PP_3024 ATP-binding protein in Pseudomonas putida [Q88IH5]

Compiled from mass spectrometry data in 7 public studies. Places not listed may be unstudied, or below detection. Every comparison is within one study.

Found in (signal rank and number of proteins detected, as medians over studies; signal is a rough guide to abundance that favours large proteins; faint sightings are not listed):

  cultured cells [rank 1300 of 2200 (7 studies, 1100 to 1500)]

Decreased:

  fleQ deletion vs parent strain — engineered Pseudomonas putida KT2440 strain 2162 cells — 4-fold (n=4)
  24 h vs 8 h in deepwell plates — Pseudomonas putida KT2440 engineered strain 2595 — 2.7-fold (n=3)